Title: Cbfa2t3 – Protein CBFA2T3, Mus musculus

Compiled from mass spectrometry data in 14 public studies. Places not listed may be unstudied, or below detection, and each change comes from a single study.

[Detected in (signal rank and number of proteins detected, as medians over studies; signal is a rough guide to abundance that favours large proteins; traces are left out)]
mast cells — #350 of 6600 (1 study)
Hoxb8 progenitor cells — #1100 of 4800 (1 study)
trachea — #580 of 1300 (1 study)
blood progenitor cells — #2400 of 8300 (1 study)
Ba/F3 cells — #2000 of 4900 (3 studies, 1400 to 2100)
preCFU-E bone marrow progenitors — #2000 of 4400 (1 study)
preMegE bone marrow progenitors — #2000 of 4200 (1 study)
MutuDC cells — #3000 of 6400 (1 study)
bone marrow inflammatory monocytes — #3300 of 6700 (1 study)
thymus — #5500 of 8000 (1 study)

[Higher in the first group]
anti-CD40 + IL-4 (40 h) vs naive — B cells purified from lymph nodes of adult C57BL/6 mice — 9.2x (n=3)
anti-IgM (40 h) vs naive — B cells purified from lymph nodes of adult C57BL/6 mice — 9.5x (n=3)
anti-IgM + anti-CD40 (40 h) vs naive — B cells purified from lymph nodes of adult C57BL/6 mice — 8.6x (n=3)
anti-IgM + anti-CD40 + IL-4 (40 h) vs naive — B cells purified from lymph nodes of adult C57BL/6 mice — 5x (n=3)
anti-IgM + IL-4 (40 h) vs naive — B cells purified from lymph nodes of adult C57BL/6 mice — 11x (n=3)
medium from Atg7 knockout adipocytes vs medium from wild type adipocytes, both on high-fat diet — medium conditioned for 24 h by gonadal white adipose tissue adipocytes from high-fat-diet-fed mice — 1.7x (n=4)

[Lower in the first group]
TLR9 ligand added vs none, in wild-type B cells stimulated with anti-IgM and anti-CD40 — splenic CD23+ B cells from mice, purified and stimulated in vitro — 2.2x (n=4)
TLR9 ligand added vs none, in Rock1 knockout B cells stimulated with anti-IgM and anti-CD40 — splenic CD23+ B cells from mice, purified and stimulated in vitro — 1.9x (n=4)
quizartinib (24 h) vs untreated — mouse Ba/F3 cells expressing FLT3-ITD with the insertion in the tyrosine kinase domain — 1.7x (n=4)
day 4 neutrophils vs day 0 progenitors, control cells — neutrophils differentiated from mouse Hoxb8 cells for 4 days vs mouse Hoxb8 cell-derived progenitors, before differentiation — quantified only in d0 control (n=3)
CpG vs mock — MutuDC dendritic cell line from mouse — 4.5x (n=3)

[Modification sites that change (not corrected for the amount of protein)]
S297 phosphorylation (O54972): EPO vs untreated, wild-type JAK2 — mouse Ba/F3 pro-B cells expressing JAK2 — 2.7x lower (n=4)
S297 phosphorylation (O54972): ruxolitinib and EPO vs EPO alone, wild-type JAK2 — mouse Ba/F3 pro-B cells expressing JAK2 — 1.5x higher (n=4)
S297 phosphorylation (O54972): Ybx1 shRNA knockdown vs non-targeting shRNA — mouse Ba/F3 pro-B cells expressing JAK2 V617F — 1.6x higher (n=4)
S297 phosphorylation (O54972): quizartinib (24 h) vs untreated — mouse Ba/F3 cells expressing FLT3-ITD with the insertion in the juxtamembrane domain — 1.7x lower (n=4)
S39 phosphorylation (O54972): Ybx1 shRNA knockdown vs non-targeting shRNA — mouse Ba/F3 pro-B cells expressing JAK2 V617F — 1.5x lower (n=4)
S432 phosphorylation (O54972): JAK2 V617F vs wild-type JAK2, both untreated — mouse Ba/F3 pro-B cells expressing JAK2 — 2.3x higher (n=4)